== Ras-related C3 botulinum toxin substrate 1 (RAC1) in Equus caballus [A0A9L0SS69] ==

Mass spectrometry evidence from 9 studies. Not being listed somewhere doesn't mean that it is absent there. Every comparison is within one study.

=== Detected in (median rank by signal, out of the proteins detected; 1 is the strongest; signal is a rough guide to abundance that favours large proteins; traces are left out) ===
- endometrium	#220 of 2000 (1 study)
- common digital extensor tendon	#310 of 3800 (1 study)
- superficial digital flexor tendon	#350 of 4600 (1 study)
- articular cartilage	#300 of 3000 (1 study)
- deep digital flexor tendon	#360 of 3900 (1 study)
- left atrium	#330 of 3100 (3 studies, 270 to 680)
- right atrium	#520 of 3900 (2 studies, 360 to 670)
- right ventricle	#620 of 4600 (1 study)
- left ventricle	#550 of 3600 (2 studies, 350 to 760)
- myofibroblasts	#670 of 3200 (1 study)
- dental pulp	#380 of 880 (1 study)
- synovial fluid	#460 of 670 (1 study)